**Plasmodium falciparum PF3D7_1447700 (Phospholipid/glycerol acyltransferase domain-containing protein)**

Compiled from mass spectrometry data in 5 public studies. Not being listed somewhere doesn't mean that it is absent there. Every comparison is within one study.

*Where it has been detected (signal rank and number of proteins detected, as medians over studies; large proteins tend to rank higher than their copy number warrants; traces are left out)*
gametocytes; rank 830 of 4300 (1 study)
asexual blood stage (Plasmodium falciparum with Homo sapiens); rank 1100 of 5900 (1 study)
cultured cells (Plasmodium falciparum with Homo sapiens); rank 980 of 2500 (1 study)
cultured cells; rank 1200 of 3800 (2 studies, 890 to 1600)
stage V gametocytes; rank 1200 of 2300 (1 study)